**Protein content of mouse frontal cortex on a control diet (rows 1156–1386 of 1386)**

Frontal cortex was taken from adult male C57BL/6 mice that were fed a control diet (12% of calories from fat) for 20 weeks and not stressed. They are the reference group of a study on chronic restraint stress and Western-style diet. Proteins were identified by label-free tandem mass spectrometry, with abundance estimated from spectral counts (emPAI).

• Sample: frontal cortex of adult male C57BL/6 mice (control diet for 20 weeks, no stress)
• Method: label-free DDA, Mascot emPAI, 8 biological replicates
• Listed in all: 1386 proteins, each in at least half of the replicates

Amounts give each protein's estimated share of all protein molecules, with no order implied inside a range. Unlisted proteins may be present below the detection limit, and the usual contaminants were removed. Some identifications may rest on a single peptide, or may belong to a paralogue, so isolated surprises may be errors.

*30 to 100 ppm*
Aacs; Abi2; Acad9; Aco1; Acsl1; Actr10; Adcy5; Adk; Adprh; Adss2; Afg3l2; Aldh4a1; Aldh9a1; Ankef1; Ap3b2; Aplp1; Arfgap2; Arhgap10; Aspg; Atg3; Atic; Atp8a1; Atxn10; Bcs1l; Bzw1; C2cd2l; Capn2; Cask.
Casp8; Ccdc85a; Cdh13; Cdh2; Ciapin1; Clip2; Cnr1; Cntnap2; Copb2; Cpe; Cpne5; Cspg5; Ddb1; Ddx41; Dlg3; Eif3a; Eif3h; Eif5; Elavl1; Emc1; Ephx2; Faah; Fkbp8; Gaa; Gabrb2; Gas7; Gcfc2; Git1.
Gk; Gmps; Gnpda1; Grm2; Grm4; Gspt1; Hacd3; Hadhb; Hars2; Hgs; Hip1r; Hmgcs1; Hnrnpll; Hnrnpul2; Iqsec1; Itpka; Itpr1; Ivd; Kcna1; Klc1; L1cam; Lactb; Lmna; Malt1; Man1b1; Maoa; Mapk8ip3; Mat2a.
Matr3; Mff; Micu1; Mul1; Nadk2; Nae1; Nars1; Naxd; Nlgn1; Nmt1; Nostrin; Ntrk2; Ogt; Osbpl1a; Oscp1; P3h2; Pdcd6ip; Pde10a; Pgs1; Pi4ka; Ppfia3; Ppm1a; Ppp1r9b; Prune1; Psmc4; Psmd1; Psmd11; Psmd12.
Psmd3; Psmd6; Psmd7; Ptpn18; Ptprz1; Puf60; Rasa4; Rasal1; Rbbp4; Relch; Rftn2; Rnh1; Rnmt; Rpn2; Sacm1l; Sccpdh; Scg2; Scn2a; Scp2; Serbp1; Slc25a23; Slc2a1; Slc44a1; Slc44a2; Snd1; Snx27; Snx5; Soga3.
Spata7; Srm; Svop; Syn3; Synpr; Tmprss13; Tnpo2; Tpp2; Trim28; Troap; Tsr3; Twf1; Txnrd1; Usp9x; Vps53; Xpnpep1; Xpo1.

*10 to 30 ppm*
Acadvl; Adgrl1; Ap3d1; Apob; Bsn; Cep170; Clip1; Cntnap1; Col16a1; Copa; Copg1; Ctnnd2; Ddx1; Efr3b; Eml1; Enam; Eprs1; Farp1; Gabbr2.
Ggt7; Gripap1; Gucy2d; Ice2; Itga9; Kif1a; Kif21a; Lmtk3; Lrp1; Msh4; Mycbpap; Myh10; Myo5a; Naca; Nbea; Nckap1l; Nrxn1; Oga; Pde4dip.
Pdgfrb; Plaa; Plcg1; Plec; Plxna4; Prdm16; Prkce; Rab3gap2; Rabep1; Rreb1; Ryr2; Sbf1; Sec31a; Sema3f; Sema4a; Sf3b1; Sidt1; Slc12a2; Sort1.
Stim1; Strn4; Sv2c; Synm; Synrg; Tln2; Trim2; Wdr47; Wfs1.

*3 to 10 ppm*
Dst; Golga4; Herc2; Madd; Piezo2; Trank1; Trio; Vcan.